## Oryctolagus cuniculus Histone H4 (G1TD51)

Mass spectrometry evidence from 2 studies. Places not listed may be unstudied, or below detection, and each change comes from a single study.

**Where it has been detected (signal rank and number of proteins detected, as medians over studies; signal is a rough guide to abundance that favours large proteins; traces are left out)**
  liver; no. 1 of 1100 (1 study)
  liver (Oryctolagus cuniculus with Rabbit haemorrhagic disease virus); no. 2 of 1200 (1 study)
  heart left ventricle; no. 310 of 4300 (1 study)